# Proteins in a detergent-soluble mitochondrial fraction from human skin fibroblasts with wild-type mitochondrial DNA at 37°C (1 to 234 of 2346)

Mitochondria were isolated with a commercial kit from immortalized human skin fibroblasts carrying wild-type mitochondrial DNA and grown under normal conditions at 37°C. They served as the control for fibroblasts carrying a frameshift mutation in the mitochondrially encoded ATP synthase subunit gene MT-ATP6, which was studied for a heat-shock-triggered stress response involving OMA1 activation and loss of mitochondrial ribosomes. The mitochondria were solubilized in dodecyl maltoside and insoluble material was discarded before digestion, so the list covers only the detergent-soluble proteins.

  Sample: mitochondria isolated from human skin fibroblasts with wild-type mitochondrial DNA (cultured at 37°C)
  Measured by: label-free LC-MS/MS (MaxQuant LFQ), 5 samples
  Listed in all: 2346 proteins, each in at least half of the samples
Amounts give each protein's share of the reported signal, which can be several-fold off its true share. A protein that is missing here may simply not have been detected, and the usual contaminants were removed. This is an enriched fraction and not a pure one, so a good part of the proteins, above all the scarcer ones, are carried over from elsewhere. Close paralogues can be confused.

  VIM, Vimentin  160000 ppm, annotated in: cytoplasm and cytoskeleton
  ACTG1, Actin, cytoplasmic 2  36000 ppm, annotated in: cytoplasm and cytoskeleton
  LMNA, Prelamin-A/C  24000 ppm, annotated in: nucleus and nucleoplasm
  SERPINH1, Serpin H1  22000 ppm, annotated in: endoplasmic reticulum
  ATP5F1A, ATP synthase F(1) complex subunit alpha, mitochondrial  22000 ppm, annotated in: mitochondrion and cell membrane
  HSPD1, 60 kDa heat shock protein, mitochondrial  19000 ppm, annotated in: mitochondrion
  AHNAK, Neuroblast differentiation-associated protein AHNAK  19000 ppm, annotated in: nucleus
  MDH2, Malate dehydrogenase, mitochondrial  17000 ppm, annotated in: mitochondrion
  ATP5F1B, ATP synthase F(1) complex subunit beta, mitochondrial  16000 ppm, annotated in: mitochondrion
  HSPA5, Endoplasmic reticulum chaperone BiP  12000 ppm, annotated in: endoplasmic reticulum and melanosome
  HSPA9, Stress-70 protein, mitochondrial  12000 ppm, annotated in: mitochondrion and nucleus
  P4HB, Protein disulfide-isomerase  11000 ppm, annotated in: endoplasmic reticulum and melanosome
  PDIA3, Protein disulfide-isomerase A3  11000 ppm, annotated in: endoplasmic reticulum and melanosome
  IDH2, Isocitrate dehydrogenase [NADP], mitochondrial  8200 ppm, annotated in: mitochondrion
  FLNA, Filamin-A  7200 ppm, annotated in: cytoplasm and cell cortex
  CKAP4, Cytoskeleton-associated protein 4  7000 ppm, annotated in: endoplasmic reticulum and cell membrane
  CALR, Calreticulin  6100 ppm, annotated in: endoplasmic reticulum and cytoplasm
  HSP90B1, Endoplasmin  5900 ppm, annotated in: endoplasmic reticulum and sarcoplasmic reticulum lumen
  MYOF, Myoferlin  5800 ppm, annotated in: cell membrane and nucleus
  ITGB1, Integrin beta-1  5500 ppm, annotated in: cell membrane and cell projection
  COL1A1, Collagen alpha-1(I) chain  5300 ppm, annotated in: secreted and extracellular space
  CYB5R3, NADH-cytochrome b5 reductase 3  5300 ppm, annotated in: endoplasmic reticulum and mitochondrion
  ANPEP, Aminopeptidase N  5200 ppm, annotated in: cell membrane
  RPN1, Dolichyl-diphosphooligosaccharide--protein glycosyltransferase subunit 1  5200 ppm, annotated in: endoplasmic reticulum and melanosome
  EEF1A1/EEF1A1P5, Elongation factor 1-alpha 1  5100 ppm, annotated in: cytoplasm and nucleus
  HSPE1, 10 kDa heat shock protein, mitochondrial  4700 ppm, annotated in: mitochondrion
  SPTAN1, Spectrin alpha chain, non-erythrocytic 1  4600 ppm, annotated in: cytoplasm and cytoskeleton
  SHMT2, Serine hydroxymethyltransferase, mitochondrial  4600 ppm, annotated in: mitochondrion and cytoplasm
  GAPDH, Glyceraldehyde-3-phosphate dehydrogenase  4400 ppm, annotated in: cytoplasm and cytosol
  HADHA, Trifunctional enzyme subunit alpha, mitochondrial  4400 ppm, annotated in: mitochondrion
  SLC25A6, ADP/ATP translocase 3  4300 ppm, annotated in: mitochondrion and membrane
  H2BC14/H2BC15/H2BC9/…, Histone H2B type 1-M  4200 ppm, annotated in: nucleus and chromosome
  CANX, Calnexin  4100 ppm, annotated in: endoplasmic reticulum and mitochondrion
  PKM, Pyruvate kinase PKM  4000 ppm, annotated in: cytoplasm and nucleus
  GLUD1/GLUD2, Glutamate dehydrogenase 1, mitochondrial  4000 ppm, annotated in: mitochondrion and endoplasmic reticulum
  GOT2, Aspartate aminotransferase, mitochondrial  3900 ppm, annotated in: mitochondrion and cell membrane
  ACO2, Aconitate hydratase, mitochondrial  3900 ppm, annotated in: mitochondrion
  PPIB, Peptidyl-prolyl cis-trans isomerase B  3700 ppm, annotated in: virion and endoplasmic reticulum
  VDAC1, Non-selective voltage-gated ion channel VDAC1  3700 ppm, annotated in: mitochondrion and cell membrane
  ANXA2/ANXA2P2, Annexin A2  3600 ppm, annotated in: secreted and extracellular space
  HSPA8, Heat shock cognate 71 kDa protein  3600 ppm, annotated in: cytoplasm and melanosome
  OAT, Ornithine aminotransferase, mitochondrial  3500 ppm, annotated in: mitochondrion
  COL6A3, Collagen alpha-3(VI) chain  3500 ppm, annotated in: secreted and extracellular space
  ETFA, Electron transfer flavoprotein subunit alpha, mitochondrial  3200 ppm, annotated in: mitochondrion
  ALDH1B1, Aldehyde dehydrogenase X, mitochondrial  3100 ppm, annotated in: mitochondrion
  ACAT1, Acetyl-CoA acetyltransferase, mitochondrial  3100 ppm, annotated in: mitochondrion
  TUFM, Elongation factor Tu, mitochondrial  3000 ppm, annotated in: mitochondrion
  CALD1, Caldesmon  3000 ppm, annotated in: cytoplasm and cytoskeleton
  UQCRC2, Cytochrome b-c1 complex subunit 2, mitochondrial  3000 ppm, annotated in: mitochondrion
  PDIA6, Protein disulfide-isomerase A6  3000 ppm, annotated in: endoplasmic reticulum and cell membrane
  P4HA2, Prolyl 4-hydroxylase subunit alpha-2  3000 ppm, annotated in: endoplasmic reticulum
  P4HA1, Prolyl 4-hydroxylase subunit alpha-1  2900 ppm, annotated in: endoplasmic reticulum
  GLS, Glutaminase kidney isoform, mitochondrial  2900 ppm, annotated in: mitochondrion and cytoplasm
  RRBP1, Ribosome-binding protein 1  2800 ppm, annotated in: endoplasmic reticulum
  TUBB4B, Tubulin beta-4B chain  2700 ppm, annotated in: cytoplasm and cytoskeleton
  HADHB, Trifunctional enzyme subunit beta, mitochondrial  2700 ppm, annotated in: mitochondrion and endoplasmic reticulum
  COL1A2, Collagen alpha-2(I) chain  2600 ppm, annotated in: secreted and extracellular space
  UQCRC1, Cytochrome b-c1 complex subunit 1, mitochondrial  2600 ppm, annotated in: mitochondrion
  OGDH, 2-oxoglutarate dehydrogenase complex component E1  2600 ppm, annotated in: mitochondrion and nucleus
  PRKCSH, Glucosidase 2 subunit beta  2500 ppm, annotated in: endoplasmic reticulum
  GANAB, Neutral alpha-glucosidase AB  2500 ppm, annotated in: endoplasmic reticulum and Golgi
  SCP2, Sterol carrier protein 2  2500 ppm, annotated in: peroxisome and cytoplasm
  CALU, Calumenin  2500 ppm, annotated in: endoplasmic reticulum and Golgi
  PRDX3, Thioredoxin-dependent peroxide reductase, mitochondrial  2500 ppm, annotated in: mitochondrion and cytoplasm
  DLST, Dihydrolipoyllysine-residue succinyltransferase component of 2-oxoglutarate dehydrogenase complex, mitochondrial  2400 ppm, annotated in: mitochondrion and nucleus
  COL6A1, Collagen alpha-1(VI) chain  2400 ppm, annotated in: secreted and extracellular space
  FDXR, NADPH:adrenodoxin oxidoreductase, mitochondrial  2300 ppm, annotated in: mitochondrion
  ETFB, Electron transfer flavoprotein subunit beta  2300 ppm, annotated in: mitochondrion
  ACTA2/ACTG2, Actin, aortic smooth muscle  2200 ppm, annotated in: cytoplasm and cytoskeleton
  LRP1, Prolow-density lipoprotein receptor-related protein 1  2200 ppm, annotated in: cell membrane and membrane
  LRPPRC, Leucine-rich PPR motif-containing protein, mitochondrial  2200 ppm, annotated in: mitochondrion and nucleus
  RPN2, Dolichyl-diphosphooligosaccharide--protein glycosyltransferase subunit 2  2200 ppm, annotated in: endoplasmic reticulum
  TXNDC5, Thioredoxin domain-containing protein 5  2200 ppm, annotated in: endoplasmic reticulum
  CD59, CD59 glycoprotein  2200 ppm, annotated in: cell membrane and secreted
  SDHA, Succinate dehydrogenase [ubiquinone] flavoprotein subunit, mitochondrial  2200 ppm, annotated in: mitochondrion
  DLD, Dihydrolipoyl dehydrogenase, mitochondrial  2100 ppm, annotated in: mitochondrion and nucleus
  NT5E, 5'-nucleotidase  2100 ppm, annotated in: cell membrane
  CS, Citrate synthase, mitochondrial  2100 ppm, annotated in: mitochondrion
  THY1, Thy-1 membrane glycoprotein  2000 ppm, annotated in: cell membrane
  SPTBN1, Spectrin beta chain, non-erythrocytic 1  2000 ppm, annotated in: cytoplasm and cytoskeleton
  IMMT, MICOS complex subunit MIC60  1900 ppm, annotated in: mitochondrion
  SLC25A3, Solute carrier family 25 member 3  1900 ppm, annotated in: mitochondrion
  HADH, Hydroxyacyl-coenzyme A dehydrogenase, mitochondrial  1900 ppm, annotated in: mitochondrion
  GPD2, Glycerol-3-phosphate dehydrogenase, mitochondrial  1900 ppm, annotated in: mitochondrion
  CCT2, T-complex protein 1 subunit beta  1800 ppm, annotated in: cytoplasm
  PCK2, Phosphoenolpyruvate carboxykinase [GTP], mitochondrial  1800 ppm, annotated in: mitochondrion
  NDUFS1, NADH-ubiquinone oxidoreductase 75 kDa subunit, mitochondrial  1800 ppm, annotated in: mitochondrion
  NUCB1, Nucleobindin-1  1800 ppm, annotated in: Golgi and cytoplasm
  CAVIN1, Caveolae-associated protein 1  1800 ppm, annotated in: membrane and caveola
  FH, Fumarate hydratase, mitochondrial  1800 ppm, annotated in: mitochondrion and cytoplasm
  CCT3, T-complex protein 1 subunit gamma  1600 ppm, annotated in: cytoplasm
  CD44, CD44 antigen  1600 ppm, annotated in: cell membrane and cell projection
  NUCB2, Nucleobindin-2  1600 ppm, annotated in: Golgi and membrane
  ALDH18A1, Delta-1-pyrroline-5-carboxylate synthase  1600 ppm, annotated in: mitochondrion
  ACAA2, 3-ketoacyl-CoA thiolase, mitochondrial  1600 ppm, annotated in: mitochondrion
  ACADVL, Very long-chain specific acyl-CoA dehydrogenase, mitochondrial  1600 ppm, annotated in: mitochondrion
  HSDL2, Hydroxysteroid dehydrogenase-like protein 2  1600 ppm, annotated in: peroxisome and mitochondrion
  CCT5, T-complex protein 1 subunit epsilon  1500 ppm, annotated in: cytoplasm and cytoskeleton
  CCT8, T-complex protein 1 subunit theta  1500 ppm, annotated in: cytoplasm and cytoskeleton
  ALDOA, Fructose-bisphosphate aldolase A  1500 ppm, annotated in: cytoplasm and myofibril
  HSD17B4, Peroxisomal multifunctional enzyme type 2  1500 ppm, annotated in: peroxisome
  IKBIP, Inhibitor of nuclear factor kappa-B kinase-interacting protein  1500 ppm, annotated in: endoplasmic reticulum
  GNB2, Guanine nucleotide-binding protein G(I)/G(S)/G(T) subunit beta-2  1500 ppm, annotated in: cytoplasm and perinuclear region
  FN1, Fibronectin  1500 ppm, annotated in: secreted and extracellular space
  MSN, Moesin  1500 ppm, annotated in: cell membrane and cytoplasm
  ECHS1, Enoyl-CoA hydratase, mitochondrial  1500 ppm, annotated in: mitochondrion
  PDHA1, Pyruvate dehydrogenase E1 component subunit alpha, somatic form, mitochondrial  1400 ppm, annotated in: mitochondrion
  LAMP1, Lysosome-associated membrane glycoprotein 1  1400 ppm, annotated in: lysosome and endosome membrane
  VDAC2, Non-selective voltage-gated ion channel VDAC2  1400 ppm, annotated in: mitochondrion and membrane
  COL6A2, Collagen alpha-2(VI) chain  1400 ppm, annotated in: secreted and extracellular space
  KTN1, Kinectin  1400 ppm, annotated in: endoplasmic reticulum
  SOD2, Superoxide dismutase [Mn], mitochondrial  1300 ppm, annotated in: mitochondrion
  HSD17B10, 3-hydroxyacyl-CoA dehydrogenase type-2  1300 ppm, annotated in: mitochondrion
  TLN1, Talin-1  1300 ppm, annotated in: cell projection and ruffle membrane
  CSPG4, Chondroitin sulfate proteoglycan 4  1300 ppm, annotated in: cell membrane and apical cell membrane
  LMO7, LIM domain only protein 7  1300 ppm
  ATP1A1, Sodium/potassium-transporting ATPase subunit alpha-1  1300 ppm, annotated in: cell membrane and basolateral cell membrane
  LIMA1, LIM domain and actin-binding protein 1  1300 ppm, annotated in: cytoplasm and cell junction
  SLC3A2, Amino acid transporter heavy chain SLC3A2  1300 ppm, annotated in: apical cell membrane and cell membrane
  HNRNPK, Heterogeneous nuclear ribonucleoprotein K  1300 ppm, annotated in: cytoplasm and nucleus
  DDOST, Dolichyl-diphosphooligosaccharide--protein glycosyltransferase 48 kDa subunit  1300 ppm, annotated in: endoplasmic reticulum
  PDIA4, Protein disulfide-isomerase A4  1200 ppm, annotated in: endoplasmic reticulum and melanosome
  ATP2A2, Sarcoplasmic/endoplasmic reticulum calcium ATPase 2  1200 ppm, annotated in: endoplasmic reticulum and sarcoplasmic reticulum membrane
  PRDX4, Peroxiredoxin-4  1200 ppm, annotated in: cytoplasm and endoplasmic reticulum
  PYCR1, Pyrroline-5-carboxylate reductase 1, mitochondrial  1200 ppm, annotated in: mitochondrion
  PDHB, Pyruvate dehydrogenase E1 component subunit beta, mitochondrial  1200 ppm, annotated in: mitochondrion
  FKBP10, Peptidyl-prolyl cis-trans isomerase FKBP10  1200 ppm, annotated in: endoplasmic reticulum
  CCT6A, T-complex protein 1 subunit zeta  1200 ppm, annotated in: cytoplasm
  TOMM70, Mitochondrial import receptor subunit TOM70  1200 ppm, annotated in: mitochondrion
  OXCT1, Succinyl-CoA:3-ketoacid coenzyme A transferase 1, mitochondrial  1200 ppm, annotated in: mitochondrion
  RCN3, Reticulocalbin-3  1200 ppm, annotated in: endoplasmic reticulum
  TUBA1B/TUBA4A, Tubulin alpha-1B chain  1200 ppm, annotated in: cytoplasm and cytoskeleton
  PLEC, Plectin  1100 ppm, annotated in: cytoplasm and cytoskeleton
  HNRNPA2B1, Heterogeneous nuclear ribonucleoproteins A2/B1  1100 ppm, annotated in: nucleus and nucleoplasm
  C1QBP, Complement component 1 Q subcomponent-binding protein, mitochondrial  1100 ppm, annotated in: mitochondrion and nucleus
  ERP44, Endoplasmic reticulum resident protein 44  1100 ppm, annotated in: endoplasmic reticulum
  SDHB, Succinate dehydrogenase [ubiquinone] iron-sulfur subunit, mitochondrial  1100 ppm, annotated in: mitochondrion
  ALDH7A1, Alpha-aminoadipic semialdehyde dehydrogenase  1100 ppm, annotated in: cytoplasm and cytosol
  H2AC14/H2AC12/H2AJ/…, Histone H2A type 1-J  1100 ppm, annotated in: nucleus and chromosome
  CCT4, T-complex protein 1 subunit delta  1100 ppm, annotated in: cytoplasm and melanosome
  CTNND1, Catenin delta-1  1100 ppm, annotated in: cell junction and adherens junction
  H2AZ2/H2AZ1, Histone H2A.V  1100 ppm, annotated in: nucleus and chromosome
  UQCRFS1/UQCRFS1P1, Cytochrome b-c1 complex subunit Rieske, mitochondrial  1100 ppm, annotated in: mitochondrion
  SDF4, 45 kDa calcium-binding protein  1100 ppm, annotated in: Golgi and cytoplasm
  CTNNA1, Catenin alpha-1  1000 ppm, annotated in: cytoplasm and cytoskeleton
  HYOU1, Hypoxia up-regulated protein 1  1000 ppm, annotated in: endoplasmic reticulum
  RCN1, Reticulocalbin-1  1000 ppm, annotated in: endoplasmic reticulum
  PITRM1, Presequence protease, mitochondrial  1000 ppm, annotated in: mitochondrion
  CAT, Catalase  1000 ppm, annotated in: peroxisome
  ITGAV, Integrin alpha-V  1000 ppm, annotated in: cell membrane and cell junction
  ACTN4, Alpha-actinin-4  1000 ppm, annotated in: nucleus and cytoplasm
  APMAP, Adipocyte plasma membrane-associated protein  1000 ppm, annotated in: membrane
  SND1, Staphylococcal nuclease domain-containing protein 1  1000 ppm, annotated in: cytoplasm and nucleus
  RPS27A, Ubiquitin-ribosomal protein eS31 fusion protein  1000 ppm, annotated in: cytoplasm and nucleus
  VCP, Transitional endoplasmic reticulum ATPase  1000 ppm, annotated in: cytoplasm and cytosol
  CCT7, T-complex protein 1 subunit eta  990 ppm, annotated in: cytoplasm
  RAP1B/RAP1BL, Ras-related protein Rap-1b  990 ppm, annotated in: cell membrane and cytoplasm
  AIFM1, Apoptosis-inducing factor 1, mitochondrial  990 ppm, annotated in: mitochondrion and cytoplasm
  ETHE1, Persulfide dioxygenase ETHE1, mitochondrial  990 ppm, annotated in: cytoplasm and nucleus
  LGALS3, Galectin-3  980 ppm, annotated in: cytoplasm and nucleus
  LMAN1, Protein ERGIC-53  980 ppm, annotated in: endoplasmic reticulum and Golgi
  ADGRE5, Adhesion G protein-coupled receptor E5  970 ppm, annotated in: cell membrane and secreted
  IDH3A, Isocitrate dehydrogenase [NAD] subunit alpha, mitochondrial  960 ppm, annotated in: mitochondrion
  NOMO1, BOS complex subunit NOMO1  950 ppm, annotated in: endoplasmic reticulum
  NDUFA10, NADH dehydrogenase [ubiquinone] 1 alpha subcomplex subunit 10, mitochondrial  940 ppm, annotated in: mitochondrion
  UTRN, Utrophin  940 ppm, annotated in: postsynaptic cell membrane and cytoplasm
  ECI2, Enoyl-CoA delta isomerase 2  930 ppm, annotated in: mitochondrion and peroxisome
  LONP1, Lon protease homolog, mitochondrial  930 ppm, annotated in: mitochondrion
  ALCAM, CD166 antigen  930 ppm, annotated in: cell membrane and cell projection
  TCP1, T-complex protein 1 subunit alpha  930 ppm, annotated in: cytoplasm and cytosol
  ALDH1L2, Mitochondrial 10-formyltetrahydrofolate dehydrogenase  930 ppm, annotated in: mitochondrion
  GNB1, Guanine nucleotide-binding protein G(I)/G(S)/G(T) subunit beta-1  920 ppm
  SQOR, Sulfide:quinone oxidoreductase, mitochondrial  900 ppm, annotated in: mitochondrion
  ESYT1, Extended synaptotagmin-1  900 ppm, annotated in: endoplasmic reticulum and cell membrane
  HNRNPA1/HNRNPA1L2, Heterogeneous nuclear ribonucleoprotein A1  890 ppm, annotated in: nucleus and cytoplasm
  LGALS1, Galectin-1  890 ppm, annotated in: secreted and extracellular space
  MFGE8, Lactadherin  880 ppm, annotated in: membrane and secreted
  GRPEL1, GrpE protein homolog 1, mitochondrial  870 ppm, annotated in: mitochondrion
  LRRC59, Leucine-rich repeat-containing protein 59  870 ppm, annotated in: microsome membrane and endoplasmic reticulum
  LMAN2, Vesicular integral-membrane protein VIP36  860 ppm, annotated in: endoplasmic reticulum and Golgi
  CORO1C, Coronin-1C  860 ppm, annotated in: cell membrane and cell projection
  DLAT, Dihydrolipoyllysine-residue acetyltransferase component of pyruvate dehydrogenase complex, mitochondrial  860 ppm, annotated in: mitochondrion
  EIF5A/EIF5AL1, Eukaryotic translation initiation factor 5A-1  850 ppm, annotated in: cytoplasm and nucleus
  SLC25A5, ADP/ATP translocase 2  840 ppm, annotated in: mitochondrion and membrane
  ATP2B4, Plasma membrane calcium-transporting ATPase 4  840 ppm, annotated in: cell membrane and cell projection
  EPB41L2, Band 4.1-like protein 2  840 ppm, annotated in: cytoplasm and cytoskeleton
  SF3A1, Splicing factor 3A subunit 1  830 ppm, annotated in: nucleus
  CFL1, Cofilin-1  830 ppm, annotated in: nucleus and cytoplasm
  GOLGA3, Golgin subfamily A member 3  820 ppm, annotated in: cytoplasm and Golgi
  EHD2, EH domain-containing protein 2  820 ppm, annotated in: cell membrane and membrane
  TPR, Nucleoprotein TPR  810 ppm, annotated in: nucleus and nuclear pore complex
  MT-CO2, Cytochrome c oxidase subunit 2  810 ppm, annotated in: mitochondrion
  TUBB, Tubulin beta chain  810 ppm, annotated in: cytoplasm and cytoskeleton
  MTHFD2, Bifunctional methylenetetrahydrofolate dehydrogenase/cyclohydrolase, mitochondrial  800 ppm, annotated in: mitochondrion
  GLG1, Golgi apparatus protein 1  800 ppm, annotated in: Golgi and cytoplasm
  DECR1, 2,4-dienoyl-CoA reductase [(3E)-enoyl-CoA-producing], mitochondrial  800 ppm, annotated in: mitochondrion
  VCL, Vinculin  790 ppm, annotated in: cell membrane and cell junction
  COX4I1, Cytochrome c oxidase subunit 4 isoform 1, mitochondrial  790 ppm, annotated in: mitochondrion
  MARCKS, Myristoylated alanine-rich C-kinase substrate  790 ppm, annotated in: cell membrane and cytoplasm
  CHCHD3, MICOS complex subunit MIC19  790 ppm, annotated in: mitochondrion and cytoplasm
  HLA-A, HLA class I histocompatibility antigen, A alpha chain  780 ppm, annotated in: cell membrane and endoplasmic reticulum
  KHSRP, Far upstream element-binding protein 2  780 ppm, annotated in: nucleus and cytoplasm
  HNRNPR, Heterogeneous nuclear ribonucleoprotein R  760 ppm, annotated in: nucleus and microsome
  CD109, CD109 antigen  760 ppm, annotated in: cell membrane
  TMEM43, Transmembrane protein 43  750 ppm, annotated in: endoplasmic reticulum and nucleus
  ATL3, Atlastin-3  750 ppm, annotated in: endoplasmic reticulum
  SLC25A24, Mitochondrial adenyl nucleotide antiporter SLC25A24  750 ppm, annotated in: mitochondrion
  ITGA5, Integrin alpha-5  750 ppm, annotated in: cell membrane and cell junction
  SLIRP, SRA stem-loop-interacting RNA-binding protein, mitochondrial  740 ppm, annotated in: mitochondrion and nucleus
  RPLP0/RPLP0P6, Large ribosomal subunit protein uL10  740 ppm, annotated in: nucleus and cytoplasm
  PRDX5, Peroxiredoxin-5, mitochondrial  730 ppm, annotated in: mitochondrion and cytoplasm
  ENO1, Alpha-enolase  730 ppm, annotated in: cytoplasm and cell membrane
  LRPAP1, Alpha-2-macroglobulin receptor-associated protein  730 ppm, annotated in: rough endoplasmic reticulum lumen and endoplasmic reticulum
  FLNC, Filamin-C  730 ppm, annotated in: cytoplasm and membrane
  PLOD1, Procollagen-lysine,2-oxoglutarate 5-dioxygenase 1  720 ppm, annotated in: rough endoplasmic reticulum membrane
  PTGIS, Prostacyclin synthase  710 ppm, annotated in: endoplasmic reticulum
  P3H3, Prolyl 3-hydroxylase 3  700 ppm, annotated in: endoplasmic reticulum
  HNRNPU, Heterogeneous nuclear ribonucleoprotein U  700 ppm, annotated in: nucleus and chromosome
  MVP, Major vault protein  700 ppm, annotated in: cytoplasm and nucleus
  ATP5F1C, ATP synthase F(1) complex subunit gamma, mitochondrial  700 ppm, annotated in: mitochondrion
  SUCLG1, Succinate--CoA ligase [ADP/GDP-forming] subunit alpha, mitochondrial  700 ppm, annotated in: mitochondrion
  STOML2, Stomatin-like protein 2, mitochondrial  700 ppm, annotated in: cell membrane and mitochondrion
  RAB1A, Ras-related protein Rab-1A  700 ppm, annotated in: Golgi and endoplasmic reticulum
  PCYOX1, Prenylcysteine oxidase 1  690 ppm, annotated in: lysosome
  LAMC1, Laminin subunit gamma-1  690 ppm, annotated in: secreted and extracellular space
  MTCH2, Mitochondrial carrier homolog 2  680 ppm, annotated in: mitochondrion
  NDUFV1, NADH dehydrogenase [ubiquinone] flavoprotein 1, mitochondrial  670 ppm, annotated in: mitochondrion
  MTHFD1L, Monofunctional C1-tetrahydrofolate synthase, mitochondrial  670 ppm, annotated in: mitochondrion
  PRKDC, DNA-dependent protein kinase catalytic subunit  670 ppm, annotated in: nucleus and nucleolus
  ACADM, Medium-chain specific acyl-CoA dehydrogenase, mitochondrial  660 ppm, annotated in: mitochondrion
  ATP5PO, ATP synthase peripheral stalk subunit OSCP, mitochondrial  660 ppm, annotated in: mitochondrion
  RPL12, Large ribosomal subunit protein uL11  660 ppm, annotated in: cytoplasm
  PYCR2, Pyrroline-5-carboxylate reductase 2  660 ppm, annotated in: cytoplasm and mitochondrion
  SSBP1, Single-stranded DNA-binding protein, mitochondrial  660 ppm, annotated in: mitochondrion

The fraction is crude. Vimentin, cytoplasmic actin, lamin A/C and endoplasmic reticulum chaperones such as BiP, protein disulfide-isomerases and calreticulin rank alongside core mitochondrial proteins like ATP synthase alpha and beta, HSP60, mitochondrial HSP70 and malate dehydrogenase. The position of a protein in this list therefore reflects co-purifying cytoskeleton and endoplasmic reticulum as well as the mitochondria themselves. The five replicates are independent experiments on one control fibroblast line, not samples from five different individuals.